Sus scrofa PDCD6IP, BRO1 domain-containing protein

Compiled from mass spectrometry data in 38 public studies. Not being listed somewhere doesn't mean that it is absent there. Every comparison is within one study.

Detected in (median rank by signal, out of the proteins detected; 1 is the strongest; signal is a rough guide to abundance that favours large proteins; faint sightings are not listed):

- anterior pituitary cells [no. 170 of 6400 (1 study)]
- endometrium [no. 250 of 5100 (1 study)]
- IPEC-J2 cells [no. 190 of 2000 (1 study)]
- IPEC-J2 cells (Sus scrofa with Salmonella enterica) [no. 190 of 2100 (1 study)]
- pancreatic ductal organoids [no. 460 of 8300 (1 study)]
- granulosa cells [no. 330 of 3700 (2 studies, 250 to 410)]
- kidney [no. 340 of 3300 (1 study)]
- cecum [no. 370 of 3500 (1 study)]
- left ventricle [no. 440 of 5000 (1 study)]
- left atrium [no. 460 of 5200 (1 study)]
- caudate nucleus [no. 450 of 5100 (1 study)]
- right atrium [no. 470 of 5200 (1 study)]
- right ventricle [no. 490 of 5000 (1 study)]
- cerebral cortex [no. 470 of 4600 (1 study)]
- duodenum [no. 420 of 3500 (1 study)]
- lung lower lobe [no. 420 of 3200 (1 study)]
- longissimus dorsi muscle [no. 540 of 5100 (1 study)]
- ileum [no. 430 of 3300 (1 study)]
- lung [no. 520 of 4600 (1 study)]
- oocytes [no. 320 of 1700 (1 study)]
- jejunum [no. 460 of 3500 (1 study)]
- peripheral blood mononuclear cells [no. 420 of 2800 (1 study)]
- lung upper lobe [no. 440 of 2900 (1 study)]
- proximal colon [no. 580 of 3500 (1 study)]
- airway leukocytes [no. 490 of 2400 (1 study)]
- pancreas [no. 840 of 6500 (2 studies, 790 to 890)]
- breast [no. 530 of 2200 (1 study)]
- distal colon [no. 690 of 3200 (1 study)]
- jejunum (Sus scrofa domesticus with Porcine epidemic diarrhea virus) [no. 430 of 1300 (1 study)]
- jejunum [no. 460 of 1300 (1 study)]
- lung [no. 860 of 4200 (2 studies, 370 to 1400)]
- skeletal muscle [no. 640 of 1900 (2 studies, 490 to 800)]
- stomach fundus [no. 730 of 2400 (1 study)]
- artery [no. 690 of 2100 (1 study)]
- stomach pylorus [no. 840 of 3000 (1 study)]
- heart left ventricle [no. 780 of 2400 (2 studies, 690 to 870)]
- fermented sausage (Sus scrofa with Lactococcus lactis) [no. 770 of 1900 (1 study)]
- liver [no. 1200 of 3700 (2 studies, 950 to 1300)]
- heart [no. 1000 of 2400 (1 study)]
- sperm [no. 850 of 1500 (2 studies, 810 to 900)]

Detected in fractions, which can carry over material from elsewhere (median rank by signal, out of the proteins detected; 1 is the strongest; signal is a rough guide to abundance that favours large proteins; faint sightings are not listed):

- milk, extracellular vesicles [no. 24 of 280 (1 study)]
- seminal plasma, extracellular vesicles [no. 91 of 1500 (4 studies, 46 to 130)]
- heart, extracellular matrix [no. 77 of 530 (1 study)]
- gastric parietal cells, tubulovesicles [no. 250 of 2400 (1 study)]
- gastric parietal cells, stimulation-associated vesicles [no. 280 of 2400 (1 study)]
- kidney, cytosol [no. 340 of 1600 (1 study)]
- liver, microsomes [no. 390 of 1800 (1 study)]
- artery, decellularized extracellular matrix [no. 710 of 2400 (1 study)]